# Pseudomonas aeruginosa putA – Bifunctional protein PutA

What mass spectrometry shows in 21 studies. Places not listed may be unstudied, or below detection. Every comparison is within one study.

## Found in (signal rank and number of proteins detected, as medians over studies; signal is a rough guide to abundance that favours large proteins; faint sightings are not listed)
  cultured cells — no. 170 of 2800 (15 studies, middle half 82 to 330)
  cultured cells (Pseudomonas aeruginosa with Pseudomonas phage WCHPA-P1) — no. 220 of 3400 (1 study)
  cultured cells (Pseudomonas aeruginosa with Pseudomonas phage phiKZ) — no. 210 of 3000 (2 studies, 110 to 310)
  intracellular in epithelial cells (Pseudomonas aeruginosa with Homo sapiens) — no. 320 of 4200 (1 study)

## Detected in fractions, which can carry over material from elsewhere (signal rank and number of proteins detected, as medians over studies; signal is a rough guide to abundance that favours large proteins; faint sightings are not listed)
  cultured cells, cell surface — no. 64 of 930 (1 study)
  cultured cells, extracellular vesicles — no. 270 of 1200 (1 study)
  cultured cells, soluble fraction — no. 500 of 2200 (1 study)

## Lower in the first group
  Pseudomonas aeruginosa clinical isolate LESB58 grown in cation-adjusted Mueller-Hinton broth | carbenicillin (4 h) vs untreated 4 h control | 1.7× (n=4)
  Pseudomonas aeruginosa UCBPP-PA14 cells in MOPS minimal medium | nutrient-replete growth vs 48 h nitrogen starvation | 3.8× (n=4)
  Pseudomonas aeruginosa PAO1 cells | 10 µM D3 vs DMSO | 1.5× (n=4)

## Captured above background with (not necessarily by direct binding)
  probe-labelled, biotin-enriched proteins from Pseudomonas aeruginosa PAO1 cells | heme probe IW28 vs DMSO | 2.1× (n=4)